Mus musculus Slc9a1 (Sodium/hydrogen exchanger 1)

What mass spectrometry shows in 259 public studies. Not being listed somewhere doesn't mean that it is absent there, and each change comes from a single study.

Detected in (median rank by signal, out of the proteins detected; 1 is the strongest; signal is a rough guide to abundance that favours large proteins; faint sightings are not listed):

- gastric epithelial cells: #1000 of 4400 (1 study)
- liver endothelial cells: #1200 of 4100 (1 study)
- primary neurons: #1800 of 9200 (1 study)
- spinal cord macrophages: #1800 of 8400 (1 study)
- mesangial cells: #1100 of 3500 (1 study)
- kidney glomerulus: #1800 of 8800 (1 study)
- colon epithelium (Mus musculus with Citrobacter rodentium): #1600 of 6300 (1 study)
- ventral tegmental area: #1300 of 3200 (1 study)
- thalamus: #2100 of 8800 (1 study)
- intestinal crypts: #1500 of 4100 (1 study)
- spinal cord: #1400 of 3400 (4 studies, 920 to 2400)
- frontal cortex: #1800 of 5400 (2 studies, 1700 to 1900)
- striatum: #1900 of 6100 (6 studies, 1000 to 3300)
- olfactory bulb: #1800 of 5200 (2 studies, 1600 to 2100)
- stomach: #2400 of 7700 (3 studies, 1600 to 3600)
- colon epithelial cells: #2000 of 5800 (4 studies, 1700 to 2400)
- mast cells: #2200 of 6600 (1 study)
- corpus callosum: #1900 of 5100 (2 studies, 1800 to 2100)
- kidney cortex: #1200 of 1800 (1 study)
- hypothalamus: #2200 of 6200 (6 studies, 1600 to 3100)
- brain: #2100 of 5600 (36 studies, middle half 1800 to 2300)
- Paneth cells (Mus musculus with Salmonella enterica): #1900 of 4600 (1 study)
- hippocampus: #2000 of 5000 (28 studies, middle half 1900 to 2600)
- liver sinusoidal endothelial cells: #2300 of 6500 (1 study)
- proximal colon: #2200 of 5900 (1 study)
- fibroblasts: #2600 of 7900 (1 study)
- Y1 cells: #1700 of 3400 (1 study)
- Paneth cells: #2000 of 4600 (1 study)
- submandibular gland: #1900 of 3900 (1 study)
- cerebral cortex: #2400 of 6500 (10 studies, middle half 2100 to 2700)
- cerebellum: #2300 of 5700 (8 studies, middle half 2000 to 2800)
- superior mesenteric artery: #1500 of 2400 (1 study)
- dentate gyrus: #1900 of 3800 (2 studies, 1700 to 2200)
- calvarial osteoblasts: #2200 of 4800 (1 study)
- cortex: #2100 of 4200 (3 studies, 680 to 3000)
- glomeruli: #3300 of 9700 (1 study)
- liver-recruited macrophages: #2300 of 4600 (1 study)
- thoracic aorta: #3000 of 7900 (1 study)
- mixed forebrain culture: #2000 of 3300 (1 study)
- prefrontal cortex: #2600 of 5600 (4 studies, 2100 to 2800)
- sublingual gland: #2100 of 3900 (1 study)
- colon: #3100 of 8200 (4 studies, 1700 to 4000)
- glomerular endothelial cells: #2200 of 4000 (1 study)
- podocytes: #2600 of 5500 (2 studies, 2000 to 3200)
- spinal cord stem cell cultures: #3100 of 7700 (1 study)
- paw skin: #3000 of 6900 (2 studies, 2800 to 3100)
- microglia: #2900 of 6700 (2 studies, 1800 to 4000)
- sciatic nerve: #3000 of 7000 (3 studies, 3000 to 3300)
- glomerulus: #2600 of 5100 (4 studies, 1200 to 3000)
- distal colon: #2800 of 6000 (1 study)
- pericytes: #2600 of 5000 (1 study)
- large intestine: #3200 of 7300 (1 study)
- circle of Willis: #2400 of 4000 (1 study)
- muscle: #2300 of 3500 (1 study)
- pancreatic cancer cells: #3300 of 7100 (1 study)
- Neuro-2a cells: #3300 of 7200 (2 studies, 1900 to 4700)
- retina: #3200 of 6500 (4 studies, 2600 to 4200)
- cecum: #2500 of 4200 (1 study)
- C2C12 cells: #3400 of 7200 (1 study)
- ileum: #3100 of 6100 (1 study)
- lung: #3200 of 6300 (13 studies, middle half 2600 to 3400)
- subcutaneous adipose tissue: #3800 of 8700 (1 study)
- jejunum: #3600 of 7600 (2 studies, 3200 to 4000)
- kidney: #3100 of 5900 (15 studies, middle half 2600 to 4300)
- embryonic fibroblasts: #3400 of 6800 (11 studies, middle half 3200 to 4400)
- spleen: #3700 of 7800 (8 studies, middle half 3300 to 4900)
- hepatoma cells: #3900 of 8600 (1 study)
- heart: #3300 of 6000 (3 studies, 2200 to 4200)
- kidney tubules: #3300 of 6100 (2 studies, 2800 to 3800)
- visceral adipose tissue: #4000 of 8700 (1 study)
- cardiomyocytes: #3300 of 5800 (2 studies, 2700 to 3800)
- hippocampal neurons: #3900 of 8000 (1 study)
- brain endothelial cells: #3000 of 4900 (2 studies, 2800 to 3300)
- dorsal root ganglion: #3900 of 7900 (3 studies, 3500 to 4400)
- GT1-7 cells: #2900 of 4200 (1 study)
- pancreas: #4000 of 7900 (1 study)
- cultured microglia: #3700 of 7000 (1 study)
- small intestine: #3500 of 6000 (2 studies, 3000 to 3900)
- intestinal epithelial cells: #3900 of 7300 (1 study)
- lung fibroblasts: #3900 of 7100 (1 study)
- brown adipose tissue: #3700 of 6300 (2 studies, 2900 to 4400)
- subcutaneous white adipose tissue: #3700 of 6100 (3 studies, 2000 to 3900)
- peritoneal macrophages: #4000 of 6800 (1 study)
- IMG microglial cells: #4300 of 7700 (2 studies, 3700 to 4800)
- Ba/F3 cells: #3400 of 4900 (1 study)
- intestine: #4300 of 7800 (2 studies, 4000 to 4600)
- skin fibroblasts: #3600 of 5400 (1 study)
- blood myeloid cells: #3800 of 6000 (1 study)
- forebrain: #4200 of 7600 (1 study)
- E0771 cells: #3800 of 6000 (1 study)
- CD8+ T cells: #4300 of 7700 (1 study)
- Hepa 1-6 cells: #3900 of 6100 (2 studies, 2300 to 5400)
- ovary: #4500 of 7900 (1 study)
- bone marrow-derived macrophages: #4600 of 8000 (2 studies, 3600 to 5600)
- ML-1 cells: #4300 of 7000 (1 study)
- thymus: #4600 of 7900 (2 studies, 4400 to 4800)
- bone marrow inflammatory monocytes: #4200 of 6700 (1 study)
- liver: #4500 of 7400 (13 studies, middle half 4100 to 4900)
- gonadal adipose tissue: #4200 of 6400 (1 study)
- embryonic stem cells: #4400 of 7200 (1 study)
- splenic red pulp macrophages: #4200 of 6400 (1 study)
- pelvis: #4100 of 6100 (1 study)
- femur: #4200 of 6200 (1 study)
- forearm bone: #4400 of 6400 (1 study)
- MIN6 cells: #5100 of 8300 (1 study)
- gonadal white adipocytes: #4900 of 7600 (1 study)
- testis: #5600 of 8600 (1 study)
- hippocampal graft (Homo sapiens with Mus musculus): #5300 of 7600 (1 study)

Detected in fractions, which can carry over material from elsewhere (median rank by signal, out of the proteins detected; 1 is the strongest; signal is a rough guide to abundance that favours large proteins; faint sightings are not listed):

- M1 myeloid leukemia cells, cell surface: #100 of 800 (1 study)
- pancreatic cancer cells, cell surface: #160 of 590 (1 study)
- embryonic stem cells, cell surface: #240 of 1000 (1 study)
- brain and spinal cord, myelin: #620 of 4400 (1 study)
- brain, membranes: #650 of 3900 (3 studies, 500 to 960)
- induced regulatory T cells, cell surface: #600 of 2400 (1 study)
- cerebral cortex, synaptosomes: #1300 of 8100 (1 study)
- hippocampus, synaptosomes: #1300 of 6600 (2 studies, 1100 to 1400)
- retina, membranes: #1200 of 4200 (1 study)
- striatum, synaptosomes: #1800 of 7800 (1 study)
- cerebral cortex, synaptoneurosomes: #2200 of 8600 (1 study)

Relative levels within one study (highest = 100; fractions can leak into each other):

- mesangial cells 100, podocytes 29, glomerular endothelial cells 25
- brain 100, kidney 54, liver 24
- cultured microglia 100, microglia 31, BV-2 cells 21
- brain 100, kidney 53, liver 34
- stomach 100, brain 59, large intestine 40, lung 37, down to bone marrow 16
- dorsal spinal cord 100, paw skin 42, sciatic nerve 41, dorsal root ganglion 29
- fractions of 4T1 cells: motile vesicles 100, large extracellular vesicles 39, 2800 g pellet 38, blebbisomes 27, down to small extracellular vesicles 21

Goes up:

- splenic follicular B cells from mice, sorted and activated in culture with anti-IgM and IL-4 for 24 h | Myc knockout vs control | 1.6x (n=3)
- primary B cells from mouse lymph nodes, activated in culture | rapamycin vs no rapamycin, both with anti-IgM + anti-CD40 + IL-4 | 2.4x (n=3)
- mouse Ba/F3 cells expressing FLT3-ITD with the insertion in the juxtamembrane domain | quizartinib (24 h) vs untreated | 1.6x (n=4)
- single pre-implantation mouse embryos | mTOR inhibitor (5 days) vs normal E4.5 | 2x (n=4)
- brain of C57BL/6J mice | 4 weeks vs 1 week of age | 3.1x (n=9)
- kidney of C57BL/6J mice | 4 weeks vs 1 week of age | 1.8x (n=10)

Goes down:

- primary B cells from mouse lymph nodes | activated vs naive | 1.8x (n=3)
- B cells purified from lymph nodes of adult C57BL/6 mice | anti-IgM + anti-CD40 (40 h) vs naive | 1.8x (n=3)
- B cells purified from lymph nodes of adult C57BL/6 mice | anti-IgM + anti-CD40 + IL-4 (40 h) vs naive | 2.2x (n=3)
- B cells purified from lymph nodes of adult C57BL/6 mice | anti-IgM + IL-4 (40 h) vs naive | 1.9x (n=3)
- EpCAM+ colonic epithelial cells sorted from distal colon of C57BL/6 mice | wild-type C. rodentium-attached cells (6 dpi) vs uninfected | 1.4x (n=3)
- EpCAM+ colonic epithelial cells sorted from distal colon of C57BL/6 mice | CRM12 C. rodentium-attached cells (6 dpi) vs uninfected | 1.4x (n=3)
- mouse embryonic fibroblasts and early iPSC colonies during reprogramming with Yamanaka factors | day 3 vs day 0 of reprogramming, wild-type | 2.4x (n=3)
- mouse embryonic fibroblasts and early iPSC colonies during reprogramming with Yamanaka factors | day 3 vs day 0 of reprogramming, CYLD-deficient | 1.8x (n=3)
- mouse embryonic stem cells (E14TG2a) differentiated towards epiblast-like cells | 48 h of epiblast-like cell induction vs untreated | 1.6x (n=4)
- mouse embryonic stem cells (E14TG2a) differentiated towards epiblast-like cells | 72 h of epiblast-like cell induction vs untreated | 1.8x (n=4)
- oocyte-like cells (mini-oocytes) induced in culture from mouse embryonic stem cells vs fully grown oocytes collected from ovaries of mice | 8F mini-oocytes (day 21) vs in vivo fully grown oocytes | 1.8x (n=3)

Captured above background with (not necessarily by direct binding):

- streptavidin pull-downs of biotinylated proteins from isolated cortical blood vessels of adult mice with astrocyte-specific AAV expression | astrocyte TurboID endfoot pull-down vs tdTomato control pull-down, both PBS-injected | 2.6x (n=3)

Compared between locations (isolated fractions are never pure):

- extracellular vesicles from mouse 4T1 breast cancer cells | MoVes vs small EVs | 5.3x higher (n=3)
- extracellular vesicles from mouse 4T1 breast cancer cells | MoVes vs large EVs | 2.2x higher (n=3)
- Mus musculus | isolated brain endothelial cells vs full brain tissue | 2.9x lower (n=4)
- Mus musculus | dorsal spinal cord vs dorsal root ganglia | 3.5x higher (n=6)
- Mus musculus | kidney vs brain | 1.9x lower (n=2)
- Mus musculus nuclear extract | kidney vs liver, ZT4 | quantified only in Kidney ZT4 (n=3)
- Mus musculus | liver vs brain | 4.2x lower (n=2)
- Mus musculus | liver vs brain | 3x lower (n=2)
- Mus musculus | mesangial cells vs endothelial cells | 3.2x higher (n=5)
- Mus musculus | pDC vs cDC1 | 5.8x higher (n=4)
- Mus musculus | pDC vs cDC2 | 3.6x higher (n=4)
- Mus musculus T-cell blasts | TIS vs parental cell lysate | 4.3x higher (n=3)
- Mus musculus T-cell blasts | exosomes vs parental cell lysate | 5.7x higher (n=3)

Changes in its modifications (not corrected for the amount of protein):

- S595 phosphorylation (Q61165): ULK1/ULK2 double knockout mouse embryonic fibroblasts | HBSS starvation (1 h) vs fed DMEM, in ULK1-re-expressing cells | 2x higher (n=5)
- S595 phosphorylation (Q61165): ULK1/ULK2 double knockout mouse embryonic fibroblasts | human ULK1 re-expression vs vector control, both starved in HBSS | 12x higher (n=5)
- S603 phosphorylation (Q61165): 3T3-L1 adipocytes differentiated in culture from fibroblasts | insulin stimulation vs no insulin, both untreated | 2x lower (n=4)
- S603 phosphorylation (Q61165): mouse 3T3-L1 adipocytes differentiated in culture | insulin (100 nM, 10 min) vs no insulin, in control cells | 2x lower (n=6)
- S603 phosphorylation (Q61165): mouse 3T3-L1 adipocytes differentiated in culture | insulin (100 nM, 10 min) vs no insulin, in MPQ-treated cells | 1.5x lower (n=4)
- S603 phosphorylation (Q61165): mouse 3T3-L1 adipocytes differentiated in culture | chronic insulin vs untreated, both insulin-stimulated | 1.8x lower (n=4)
- S603 phosphorylation (Q61165): mouse 3T3-L1 adipocytes differentiated in culture | dexamethasone vs untreated, both insulin-stimulated | 1.9x higher (n=4); this study has 2 more such comparisons
- S603 phosphorylation (Q61165): mouse Ba/F3 pro-B cells expressing JAK2 | JAK2 V617F vs wild-type JAK2, both untreated | quantified only in V617F untreated (n=4)
- S603 phosphorylation (Q61165): mouse Ba/F3 pro-B cells expressing JAK2 | ruxolitinib and EPO vs EPO alone, wild-type JAK2 | quantified only in WT RUX+EPO (n=4)
- S603 phosphorylation (Q61165): ULK1/ULK2 double knockout mouse embryonic fibroblasts | HBSS starvation (1 h) vs fed DMEM, in ULK1-re-expressing cells | 2.1x higher (n=5)
- S603 phosphorylation (UID189951): mouse IB10 embryonic stem cells | 0.1 Gy X-rays vs unirradiated, 0.5 h after irradiation | 1.6x lower (n=6)
- S606 phosphorylation (Q61165): 3T3-L1 adipocytes differentiated in culture from fibroblasts | insulin stimulation vs no insulin, both untreated | 3.3x lower (n=4)
- S606 phosphorylation (Q61165): mouse 3T3-L1 adipocytes differentiated in culture | dexamethasone vs untreated, both insulin-stimulated | 6.1x higher (n=4)
- S609 phosphorylation (Q61165): 3T3-L1 adipocytes differentiated in culture from fibroblasts | insulin stimulation vs no insulin, both untreated | 5.7x lower (n=4)
- S609 phosphorylation (Q61165): mouse 3T3-L1 adipocytes differentiated in culture | dexamethasone vs untreated, both unstimulated | 4.1x higher (n=4)
- S609 phosphorylation (Q61165): cultured hippocampal neurons from mouse embryos (DIV21) | high KCl (56 mM, 5 min) vs low KCl (5.6 mM, 5 min) | 1.3x lower (n=4)
- S609 phosphorylation (Q61165): mouse NIH3T3 cell clones stably expressing human Erk1 | day 3 vs day 1 after plating, Erk1 R84H | 4.8x lower (n=3)
- S697 phosphorylation (Q61165): mouse Ba/F3 pro-B cells expressing JAK2 V617F | Ybx1 shRNA knockdown vs non-targeting shRNA | 5.9x lower (n=4)
- S697 phosphorylation (Q61165): mouse Ba/F3 cells expressing FLT3-ITD with the insertion in the juxtamembrane domain | quizartinib (24 h) vs untreated | 1.7x higher (n=4)
- S697 phosphorylation (Q61165): mouse embryonic stem cells (E14TG2a) differentiated towards epiblast-like cells | 30 min of epiblast-like cell induction vs untreated | 5.7x lower (n=4)
- S697 phosphorylation (Q61165): mouse embryonic stem cells (E14TG2a) differentiated towards epiblast-like cells | 24 h of epiblast-like cell induction vs untreated | 7.7x lower (n=4)
- S697 phosphorylation (Q61165): mouse embryonic stem cells (E14TG2a) differentiated towards epiblast-like cells | 72 h of epiblast-like cell induction vs untreated | 5.9x lower (n=4)
- S697 phosphorylation (UID48526): mouse IB10 embryonic stem cells | 1 Gy X-rays vs unirradiated, 5 min after irradiation | 1.6x lower (n=6)
- S697 phosphorylation (Q61165): mouse NMuMG mammary epithelial cells stably expressing the indicated construct | Fgfr2 lacking exon 18 vs full-length Fgfr2 | 1.6x lower (n=4)
- S701 phosphorylation (Q61165): mouse Ba/F3 pro-B cells expressing JAK2 V617F | MEK inhibitor vs DMSO | 1.7x lower (n=4)
- S707 phosphorylation (Q61165): mouse 3T3-L1 adipocytes differentiated in culture | insulin (100 nM, 10 min) vs no insulin, in control cells | 8.6x higher (n=6)
- S707 phosphorylation (Q61165): mouse 3T3-L1 adipocytes differentiated in culture | insulin (100 nM, 10 min) vs no insulin, in dexamethasone-treated cells | 7.8x higher (n=4)
- S707 phosphorylation (Q61165): mouse 3T3-L1 adipocytes differentiated in culture | insulin (100 nM, 10 min) vs no insulin, in TNF-treated cells | 11x higher (n=4)
- S707 phosphorylation (Q61165): mouse 3T3-L1 adipocytes differentiated in culture | insulin (100 nM, 10 min) vs no insulin, in MPQ-treated cells | 11x higher (n=4); this study has 3 more such comparisons
- S707 phosphorylation (Q61165): mouse Ba/F3 pro-B cells expressing JAK2 | JAK2 V617F vs wild-type JAK2, both untreated | 2.2x higher (n=4)
- S707 phosphorylation (Q61165): mouse Ba/F3 pro-B cells expressing JAK2 | EPO vs untreated, wild-type JAK2 | 3.8x higher (n=4)
- S707 phosphorylation (Q61165): mouse Ba/F3 pro-B cells expressing JAK2 | ruxolitinib and EPO vs EPO alone, wild-type JAK2 | 7.4x lower (n=4)
- S707 phosphorylation (Q61165): mouse Ba/F3 pro-B cells expressing JAK2 V617F | Ybx1 shRNA knockdown vs non-targeting shRNA | 2x lower (n=4)
- S707 phosphorylation (Q61165): mouse Ba/F3 cells expressing FLT3-ITD with the insertion in the juxtamembrane domain | quizartinib (24 h) vs untreated | 3.1x lower (n=4)
- S707 phosphorylation (Q61165): cortex of 4-6 week-old mice | TrkC D240A;D242A knock-in vs wild type | 1.4x higher (n=4)
- S707 phosphorylation (Q61165): ULK1/ULK2 double knockout mouse embryonic fibroblasts | HBSS starvation (1 h) vs fed DMEM, in ULK1-re-expressing cells | 5.2x lower (n=5)
- S707 phosphorylation (Q61165): mouse embryonic stem cells (E14TG2a) differentiated towards epiblast-like cells | 72 h of epiblast-like cell induction vs untreated | quantified only in 0 min (n=4)
- S707 phosphorylation (Q61165): Erk1-knockout, Erk2-null mouse embryonic stem cells expressing analogue-sensitive Erk2 Q103A and inducible cRAF-ErT2 | 4OHT induction of cRAF-ErT2 (2 h) vs non-induced, both with DMSO | 2.3x higher (n=3)
- S707 phosphorylation (Q61165): Erk1-knockout, Erk2-null mouse embryonic stem cells expressing analogue-sensitive Erk2 Q103A and inducible cRAF-ErT2 | 1-NM-PP1 vs DMSO pretreatment, both with 4OHT induction | 1.4x lower (n=3)
- S707 phosphorylation (UID48514): mouse IB10 embryonic stem cells | 0.1 Gy X-rays vs unirradiated, 24 h after irradiation | 1.7x higher (n=6)
- S707 phosphorylation (Q61165): left ventricle tissue of adult mice | enalapril and metoprolol vs saline, in sham-operated mice | 1.9x lower (n=6)
- S707 phosphorylation (Q61165): cultured hippocampal neurons from mouse embryos (DIV21) | high KCl (56 mM, 5 min) vs low KCl (5.6 mM, 5 min) | 1.4x lower (n=4)
- S707 phosphorylation (Q61165): quiescent primary lung fibroblasts from mice, grown to confluence in culture | 450 mOsm/l medium vs 350 mOsm/l control, both at 37 °C | 1.4x higher (n=2)
- S707 phosphorylation (Q61165): mouse NIH3T3 cell clones stably expressing human Erk1 | BVD-523 vs no inhibitor, wild-type Erk1, day 3 | 4.7x lower (n=3)
- S707 phosphorylation (Q61165): mouse NIH3T3 cell clones stably expressing human Erk1 | BVD-523 vs no inhibitor, Erk1 R84S, day 3 | 4.7x lower (n=3)
- S707 phosphorylation (Q61165): mouse NMuMG mammary epithelial cells stably expressing the indicated construct | Fgfr2 lacking exon 18 overexpression vs GFP | 2.4x higher (n=4)
- S707 phosphorylation (Q61165): mouse NMuMG mammary epithelial cells stably expressing the indicated construct | Fgfr2 lacking exon 18 vs full-length Fgfr2 | 1.9x higher (n=4)
- S707 phosphorylation (Q61165): mouse NMuMG mammary epithelial cells stably expressing the indicated construct | Fgfr2 lacking exon 18 fused to Bicc1 vs full-length Fgfr2 fused to Bicc1 | 2.2x higher (n=3)
- S707 phosphorylation (Q61165): striatum of mice | low dose SKF vs vehicle | 6.2x higher (n=4)
- S727+S730 phosphorylation (Q61165): cortex of 4-6 week-old mice | TrkC D240A;D242A knock-in vs wild type | 1.8x lower (n=4)
- S730 phosphorylation (Q61165): Erk1-knockout, Erk2-null mouse embryonic stem cells expressing analogue-sensitive Erk2 Q103A and inducible cRAF-ErT2 | 4OHT induction of cRAF-ErT2 (2 h) vs non-induced, both with DMSO | 1.8x higher (n=3)
- S730 phosphorylation (Q61165): Erk1-knockout, Erk2-null mouse embryonic stem cells expressing analogue-sensitive Erk2 Q103A and inducible cRAF-ErT2 | 1-NM-PP1 vs DMSO pretreatment, both with 4OHT induction | 1.6x lower (n=3)
- S730 phosphorylation (Q61165): quiescent primary lung fibroblasts from mice, grown to confluence in culture | 450 mOsm/l medium vs 350 mOsm/l control, both at 37 °C | 1.4x higher (n=2)
- S730 phosphorylation (Q61165): quiescent primary lung fibroblasts from mice, grown to confluence in culture | 32 °C vs 37 °C, both in 350 mOsm/l medium | 2x lower (n=2)
- S730 and/or S733 phosphorylation (Q61165): mouse Ba/F3 pro-B cells expressing JAK2 V617F | MEK inhibitor vs DMSO | quantified only in DMSO (n=4)
- S776 phosphorylation (Q61165): mouse Ba/F3 pro-B cells expressing JAK2 | JAK2 V617F vs wild-type JAK2, both untreated | 2.1x higher (n=4)
- S776 phosphorylation (Q61165): Erk1-knockout, Erk2-null mouse embryonic stem cells expressing analogue-sensitive Erk2 Q103A and inducible cRAF-ErT2 | 4OHT induction of cRAF-ErT2 (2 h) vs non-induced, both with DMSO | 1.6x higher (n=3)
- S776 phosphorylation (Q61165): cultured hippocampal neurons from mouse embryos (DIV21) | high KCl (56 mM, 5 min) vs low KCl (5.6 mM, 5 min) | 2x lower (n=4)
- S776 phosphorylation (Q61165): quiescent primary lung fibroblasts from mice, grown to confluence in culture | 450 mOsm/l medium vs 350 mOsm/l control, both at 37 °C | 1.4x higher (n=2)
- S787 phosphorylation (Q61165): mouse 3T3-L1 adipocytes differentiated in culture | insulin (100 nM, 10 min) vs no insulin, in dexamethasone-treated cells | 10x higher (n=4)
- S787 phosphorylation (Q61165): mouse 3T3-L1 adipocytes differentiated in culture | insulin (100 nM, 10 min) vs no insulin, in TNF-treated cells | 6.1x higher (n=4)
- S788 phosphorylation (Q61165): mouse 3T3-L1 adipocytes differentiated in culture | insulin (100 nM, 10 min) vs no insulin, in control cells | 6.9x higher (n=6)
- S790 phosphorylation (Q61165): mouse Ba/F3 pro-B cells expressing JAK2 | EPO vs untreated, wild-type JAK2 | 1.5x lower (n=4)
- S790 phosphorylation (Q61165): mouse Ba/F3 pro-B cells expressing JAK2 | ruxolitinib and EPO vs EPO alone, wild-type JAK2 | 2.1x higher (n=4)
- S790 phosphorylation (Q61165): mouse Ba/F3 cells expressing FLT3-ITD with the insertion in the juxtamembrane domain | quizartinib (24 h) vs untreated | 2.2x higher (n=4)
- S790 phosphorylation (Q61165): quiescent primary lung fibroblasts from mice, grown to confluence in culture | 32 °C vs 37 °C, both in 350 mOsm/l medium | 1.7x higher (n=2)
- S792 phosphorylation (Q61165): mouse Ba/F3 pro-B cells expressing JAK2 | JAK2 V617F vs wild-type JAK2, both untreated | quantified only in V617F untreated (n=4)
- S792 phosphorylation (Q61165): mouse Ba/F3 pro-B cells expressing JAK2 | EPO vs untreated, wild-type JAK2 | quantified only in WT EPO (n=4)
- S793 phosphorylation (Q61165): mouse embryonic stem cells (E14TG2a) differentiated towards epiblast-like cells | 72 h of epiblast-like cell induction vs untreated | 3.5x lower (n=4)
- S801 phosphorylation (Q61165): mouse 3T3-L1 adipocytes differentiated in culture | insulin (100 nM, 10 min) vs no insulin, in control cells | 5.7x higher (n=6)
- S801 phosphorylation (Q61165): mouse 3T3-L1 adipocytes differentiated in culture | insulin (100 nM, 10 min) vs no insulin, in TNF-treated cells | 5.7x higher (n=4)
- S801 phosphorylation (Q61165): mouse 3T3-L1 adipocytes differentiated in culture | insulin (100 nM, 10 min) vs no insulin, in MPQ-treated cells | 5.3x higher (n=4)
- S801 phosphorylation (Q61165): mouse 3T3-L1 adipocytes differentiated in culture | chronic insulin vs untreated, both insulin-stimulated | 5.3x lower (n=4)
- S801 phosphorylation (Q61165): mouse Ba/F3 pro-B cells expressing JAK2 | ruxolitinib and EPO vs EPO alone, wild-type JAK2 | 1.8x lower (n=4)
- S801 phosphorylation (Q61165): mouse Ba/F3 cells expressing FLT3-ITD with the insertion in the juxtamembrane domain | quizartinib (1.5 h) vs untreated | 2.4x lower (n=4)
- S801 phosphorylation (Q61165): mouse Ba/F3 cells expressing FLT3-ITD with the insertion in the juxtamembrane domain | quizartinib (24 h) vs untreated | 2x lower (n=4)
- S801 phosphorylation (Q61165): Erk1-knockout, Erk2-null mouse embryonic stem cells expressing analogue-sensitive Erk2 Q103A and inducible cRAF-ErT2 | 4OHT induction of cRAF-ErT2 (2 h) vs non-induced, both with DMSO | 1.8x higher (n=3)
- S801 phosphorylation (Q61165): Erk1-knockout, Erk2-null mouse embryonic stem cells expressing analogue-sensitive Erk2 Q103A and inducible cRAF-ErT2 | 1-NM-PP1 vs DMSO pretreatment, both with 4OHT induction | 1.5x lower (n=3)
- S801 phosphorylation (Q61165): mouse NMuMG mammary epithelial cells stably expressing the indicated construct | Fgfr2 lacking exon 18 overexpression vs GFP | 1.5x higher (n=4)
- T607 phosphorylation (Q61165): mouse Ba/F3 pro-B cells expressing JAK2 | JAK2 V617F vs wild-type JAK2, both untreated | quantified only in V617F untreated (n=4)
- T699 phosphorylation (Q61165): mouse embryonic stem cells (E14TG2a) differentiated towards epiblast-like cells | 5 min of epiblast-like cell induction vs untreated | 27x lower (n=4)
- T755 phosphorylation (Q61165): mouse NMuMG mammary epithelial cells stably expressing the indicated construct | Fgfr2 lacking exon 18 overexpression vs GFP | 1.5x higher (n=4)
- T755 phosphorylation (Q61165): mouse NMuMG mammary epithelial cells stably expressing the indicated construct | Fgfr2 lacking exon 18 vs full-length Fgfr2 | 1.5x higher (n=4)
- T755 phosphorylation (Q61165): mouse NMuMG mammary epithelial cells stably expressing the indicated construct | Fgfr2 lacking exon 18 fused to Bicc1 vs full-length Fgfr2 fused to Bicc1 | 1.9x higher (n=3)
- T779 phosphorylation (Q61165): mouse 3T3-L1 adipocytes differentiated in culture | insulin (100 nM, 10 min) vs no insulin, in control cells | 6.6x higher (n=6)
- T779 phosphorylation (Q61165): mouse 3T3-L1 adipocytes differentiated in culture | insulin (100 nM, 10 min) vs no insulin, in dexamethasone-treated cells | quantified only in dex insulin (n=4)
- T779 phosphorylation (Q61165): mouse 3T3-L1 adipocytes differentiated in culture | insulin (100 nM, 10 min) vs no insulin, in MPQ-treated cells | 10x higher (n=4)
- T784 phosphorylation (Q61165): mouse 3T3-L1 adipocytes differentiated in culture | insulin (100 nM, 10 min) vs no insulin, in TNF-treated cells | 7.7x higher (n=4)
- T784 phosphorylation (Q61165): mouse 3T3-L1 adipocytes differentiated in culture | insulin (100 nM, 10 min) vs no insulin, in antimycin A-treated cells | 8.9x higher (n=4)
- Y687 phosphotyrosine (Q61165): mouse NMuMG mammary epithelial cells stably expressing the indicated construct | Fgfr2 lacking exon 18 vs full-length Fgfr2 | 2.1x higher (n=3)